== Mus musculus Eri3, ERI1 exoribonuclease 3 ==

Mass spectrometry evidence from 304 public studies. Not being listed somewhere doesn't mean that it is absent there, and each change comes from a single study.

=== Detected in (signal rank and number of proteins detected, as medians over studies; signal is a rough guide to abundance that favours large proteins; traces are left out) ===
MIN6 cells: #800 of 8300 (1 study)
primary neurons: #1200 of 9200 (1 study)
reticulocytes: #790 of 2500 (1 study)
hippocampal neurons: #1400 of 7300 (2 studies, 1100 to 1700)
quadriceps muscle: #1200 of 4000 (3 studies, 700 to 2000)
lens fiber cells: #980 of 2300 (1 study)
gastrocnemius muscle: #1300 of 4100 (3 studies, 1000 to 1700)
cerebral cortex: #1600 of 6300 (11 studies, middle half 1500 to 2100)
thalamus: #2000 of 8800 (1 study)
muscle-tendon junction: #1300 of 3400 (1 study)
prefrontal cortex: #1700 of 5600 (4 studies, 1100 to 2600)
spinal cord: #1700 of 5400 (2 studies, 1400 to 2000)
cortex: #1600 of 4200 (3 studies, 1200 to 1800)
cortico-hippocampal neurons: #1600 of 3800 (1 study)
soleus muscle: #1700 of 4200 (5 studies, 1200 to 1800)
rectus femoris muscle: #1300 of 2700 (1 study)
tibialis anterior muscle: #1400 of 2800 (1 study)
nucleus accumbens: #1900 of 5400 (1 study)
cortical astrocytes: #2200 of 6500 (1 study)
skeletal muscle: #1600 of 3300 (9 studies, middle half 1400 to 2200)
forebrain excitatory neurons: #1900 of 4700 (1 study)
hippocampal CA pyramidal cell layer: #1700 of 3800 (1 study)
hypothalamus: #2000 of 5000 (6 studies, 580 to 3200)
cortical neurons: #2100 of 5500 (7 studies, 990 to 3500)
brain: #2100 of 5200 (34 studies, middle half 1600 to 2500)
hippocampus: #2100 of 4800 (30 studies, middle half 1600 to 2600)
posterior presomitic mesoderm: #2500 of 7400 (1 study)
muscle: #1800 of 3500 (1 study)
dentate gyrus granule cell layer: #1800 of 3700 (1 study)
striatum: #2300 of 6100 (6 studies, 1600 to 2800)
triceps brachii muscle: #1300 of 2000 (1 study)
neuroblastoma tumor: #2700 of 8200 (2 studies, 2100 to 3400)
peripheral nerve: #1600 of 2900 (1 study)
anterior presomitic mesoderm: #2600 of 7500 (1 study)
olfactory bulb: #2200 of 4800 (2 studies, 1800 to 2500)
somites: #2700 of 7500 (1 study)
corpus callosum: #2300 of 5100 (2 studies, 2200 to 2300)
mini-oocytes: #2500 of 6000 (1 study)
astrocytes: #2600 of 6800 (2 studies, 2000 to 3300)
neocortex: #2300 of 5100 (1 study)
retina: #2600 of 6700 (4 studies, 1900 to 3800)
microglia: #2500 of 6100 (6 studies, 1600 to 3500)
oocytes and preimplantation embryos: #1700 of 2600 (1 study)
cortical cultures (Mus musculus with Human alphaherpesvirus 1): #2100 of 4100 (1 study)
cortical cultures: #2200 of 4200 (1 study)
sciatic nerve: #2700 of 6400 (5 studies, 1800 to 3100)
cerebellum: #2600 of 6300 (6 studies, 1900 to 4100)
lung fibroblasts: #2800 of 7100 (1 study)
mIMCD3 cells: #2500 of 5400 (1 study)
heart left ventricle: #2300 of 4600 (2 studies, 2200 to 2400)
calvarial osteoblasts: #2400 of 4800 (1 study)
dorsal root ganglion: #3000 of 7900 (3 studies, 1800 to 3100)
ovary: #2900 of 6900 (2 studies, 2700 to 3000)
cardiomyocytes: #2600 of 5800 (2 studies, 2000 to 3200)
heart: #2400 of 4800 (12 studies, middle half 2000 to 2700)
subcutaneous adipose tissue: #3300 of 8700 (1 study)
testis: #3200 of 7800 (4 studies, 2600 to 4000)
NSC-34 cells: #2900 of 6300 (1 study)
visceral adipose tissue: #3400 of 8700 (1 study)
left atrium: #2700 of 5500 (1 study)
cultured hippocampal neurons: #2400 of 4400 (1 study)
paw skin: #3100 of 6900 (2 studies, 2900 to 3200)
right atrium: #2800 of 5500 (1 study)
fibroblasts: #3500 of 7900 (1 study)
inhibitory forebrain neurons: #2400 of 3800 (1 study)
podocytes: #3400 of 7400 (1 study)
sperm: #2500 of 4000 (2 studies, 1800 to 3200)
round spermatids: #3100 of 6100 (2 studies, 2400 to 3800)
C2C12 cells: #3400 of 7200 (1 study)
neural progenitor cells: #2600 of 4300 (2 studies, 1600 to 3700)
aorta: #2800 of 4800 (1 study)
muscle stem cells: #3100 of 5900 (2 studies, 1700 to 4600)
N9 microglia: #3300 of 6300 (1 study)
left ventricle: #2900 of 4900 (3 studies, 2200 to 3100)
splenic red pulp macrophages: #3300 of 6400 (1 study)
embryo head: #3600 of 7400 (1 study)
C2C12 myotubes: #3100 of 5400 (2 studies, 2400 to 3800)
brown adipose tissue: #3300 of 6000 (5 studies, 2400 to 3900)
B16-F10 cells: #3700 of 7400 (1 study)
kidney glomerulus: #4000 of 8800 (1 study)
thymus: #3900 of 8000 (1 study)
right ventricle: #3100 of 4900 (3 studies, 2900 to 3200)
preCFU-E bone marrow progenitors: #2900 of 4400 (1 study)
cardiac outflow tract: #3500 of 6200 (1 study)
preMegE bone marrow progenitors: #2900 of 4200 (1 study)
LLC cells: #3300 of 5500 (1 study)
kidney: #3900 of 7700 (6 studies, 2700 to 5400)
spinal cord stem cell cultures: #3100 of 4900 (1 study)
hematopoietic progenitor cells: #3700 of 6600 (1 study)
thoracic aorta: #4000 of 7900 (1 study)
forebrain: #3900 of 7600 (1 study)
nucleus pulposus: #3000 of 4300 (1 study)
neural retina: #3600 of 6200 (2 studies, 2300 to 4900)
NIH-3T3 cells: #3500 of 5800 (2 studies, 3000 to 4000)
Hoxb8-derived macrophages: #3300 of 5100 (2 studies, 2600 to 4000)
lung: #4200 of 8400 (5 studies, 2600 to 4400)
bone marrow-derived macrophages: #3700 of 6300 (3 studies, 2900 to 5300)
embryonic fibroblasts: #3800 of 6800 (14 studies, middle half 2700 to 4300)
embryonic stem cells: #3500 of 5500 (8 studies, middle half 3000 to 3700)
stomach: #4200 of 8000 (2 studies, 3800 to 4600)
liver: #4000 of 7200 (14 studies, middle half 3400 to 5000)
BV-2 cells: #4000 of 7100 (2 studies, 3900 to 4100)
pluripotent stem cells: #4000 of 7000 (1 study)
glomeruli: #4700 of 9700 (1 study)
B cells: #4100 of 7200 (2 studies, 3400 to 4700)
Ba/F3 cells: #3400 of 4900 (1 study)
pericytes: #3400 of 5000 (1 study)
RAW264.7 cells: #3400 of 4900 (1 study)
pancreas: #4200 of 7400 (2 studies, 4100 to 4200)
B16 cells: #3600 of 5600 (1 study)
spermatogonia: #4100 of 7300 (1 study)
spermatocytes: #4100 of 7000 (1 study)
primary myoblasts: #3800 of 6000 (1 study)
spinal cord neural stem cells: #3600 of 5400 (1 study)
diaphragm: #3900 of 6100 (1 study)
IMG microglial cells: #4400 of 7700 (2 studies, 3800 to 4900)
brain endothelial cells: #4000 of 6400 (2 studies, 3100 to 4800)
gonadal white adipocytes: #4400 of 7600 (1 study)
pancreatic epithelial cells: #3700 of 5400 (1 study)
jejunum: #4500 of 7600 (2 studies, 3000 to 5900)
spleen: #4700 of 8200 (4 studies, 4100 to 5100)
epididymal white adipose tissue: #4200 of 6700 (2 studies, 4000 to 4500)
AML cells: #3900 of 5600 (1 study)
peritoneal macrophages: #4300 of 6800 (1 study)
colon: #5100 of 9400 (2 studies, 3800 to 6300)
ML-1 cells: #4400 of 7000 (1 study)
small intestine: #4400 of 6900 (1 study)
CD8+ T cells: #4400 of 6800 (5 studies, 3600 to 4800)
colon epithelial cells: #4800 of 7700 (1 study)
pancreatic islets: #5100 of 8400 (3 studies, 2600 to 5600)
T cells: #5000 of 7400 (1 study)
intestine: #5200 of 8000 (1 study)
blood progenitor cells: #5500 of 8300 (1 study)

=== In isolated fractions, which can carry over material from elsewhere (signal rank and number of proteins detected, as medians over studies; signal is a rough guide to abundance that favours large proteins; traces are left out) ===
brain, nucleus: #730 of 3100 (1 study)
primary hepatocytes, culture medium: #740 of 2900 (1 study)
gastrocnemius muscle, soluble fraction: #1000 of 4300 (1 study)
cerebral cortex, cytosol: #1600 of 8200 (1 study)
hippocampus, cytosol: #1700 of 7800 (1 study)
hippocampus, synaptosomes: #2000 of 8100 (1 study)
cortical neuron soma, soma: #1700 of 5800 (1 study)
cerebral cortex, synaptosomes: #2100 of 8100 (1 study)
cerebral cortex, synaptoneurosomes: #2500 of 8600 (1 study)

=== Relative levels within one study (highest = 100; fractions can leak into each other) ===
microglia 100, BV-2 cells 53, cultured microglia 12
brain 100, liver 45, kidney 31
dorsal spinal cord 100, dorsal root ganglion 82, sciatic nerve 45, paw skin 42
fractions of neural stem cells: cytosol 100, whole 65, nucleus 26
fractions of 4T1 cells: motile vesicles 100, blebbisomes 37, 2800 g pellet 26, small extracellular vesicles 21, down to large extracellular vesicles 17

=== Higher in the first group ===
trametinib plus nintedanib (3 days) vs untreated [secreted proteins in concentrated culture supernatant of mouse 9091 pancreatic cancer cells]: 3.6× (n=3)
trametinib plus nintedanib (7 days) vs untreated [secreted proteins in concentrated culture supernatant of mouse 9091 pancreatic cancer cells]: 2.3× (n=3)
quizartinib (24 h) vs untreated [mouse Ba/F3 cells expressing FLT3-ITD with the insertion in the juxtamembrane domain]: 1.6× (n=4)
Zbed6 knockout vs wild type [C2C12 mouse myoblast cells]: 1.6×
Clpp knockout plus Lonp1 knockdown vs control [immortalized mouse embryonic fibroblasts]: quantified only in CLPP KO + LONP1 KD (n=3)
120 h vs 0 h [mouse embryonic stem cell-derived gastruloids]: 2.1× (n=3)
Pam3CSK4 priming then transfected Kdo2-lipid A vs untreated [immortalized bone-marrow-derived macrophages from mice]: 1.8× (n=3)
Pam3CSK4 priming then transfected lipid IVa vs untreated [immortalized bone-marrow-derived macrophages from mice]: 1.8× (n=3)
Ndufs4 knockout vs non-targeting control [allograft tumors of mouse melanoma cells grown in C57BL/6 mice]: 1.4× (n=4)
Ddx41 KI/KI knock-in vs wild type [retina of mice]: 1.6× (n=3)
high-fat diet vs control diet [subcutaneous white adipose tissue of adult male C57BL/6 mice]: 2.8× (n=6)
high-fat diet in low responders vs control diet [subcutaneous white adipose tissue of adult male C57BL/6 mice]: 3.1× (n=5)

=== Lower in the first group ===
48 h vs 0 h [mouse embryonic stem cell-derived gastruloids]: 2.5× (n=3)
72 h vs 0 h [mouse embryonic stem cell-derived gastruloids]: 2× (n=3)
wild-type Citrobacter rodentium infection vs uninfected [intestinal epithelial cells isolated from the colon of mice]: 1.5× (n=2)
IL-4 and IL-33 vs untreated [cultured primary mouse mast cells]: 1.6× (n=4)
exercise training vs sedentary [triceps muscle of mice]: 1.5× (n=5)

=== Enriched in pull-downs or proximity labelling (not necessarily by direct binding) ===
APEX2-CDK3 proximity labeling vs control AAV [biotin-phenol proximity-labeled streptavidin pull-downs from AAV-infected primary mouse cortical neurons]: 3.7× (n=3)
microcystin-LR beads vs empty beads, double knockout cells [microcystin-LR bead pull-downs from mouse embryonic fibroblasts]: 2× (n=3)
poly(A:U) vs poly(U) [nucleic acid affinity pull-downs from lysates of mouse RAW 264.7 macrophages]: quantified only in poly(A:U) (n=4)

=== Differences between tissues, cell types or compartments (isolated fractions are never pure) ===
MoVes vs small EVs [extracellular vesicles from mouse 4T1 breast cancer cells]: 4.9× higher (n=3)
MoVes vs large EVs [extracellular vesicles from mouse 4T1 breast cancer cells]: 4.8× higher (n=3)
pericentric heterochromatin vs whole nuclei, brain [Mus musculus brain]: 55× lower (n=3)
brain capillary fraction vs whole brain lysate [Mus musculus]: 3.3× lower (n=4)
isolated brain endothelial cells vs full brain tissue [Mus musculus]: 3.8× lower (n=4)
cerebellum vs frontal cortex [Mus musculus]: 1.6× lower (n=8)
kidney vs brain [Mus musculus]: 3.3× lower (n=2)
liver vs brain [Mus musculus]: 2.2× lower (n=2)
nucleus vs whole cell input [mouse neural stem cells]: 2.6× lower (n=4)
nucleus vs cytosol [mouse neural stem cells]: 4× lower (n=4)
tendon vs central muscle [soleus muscle of mice, dissected into parts]: 3.9× lower (n=4)
tendon vs muscle-tendon junction [soleus muscle of mice, dissected into parts]: 4.7× lower (n=4)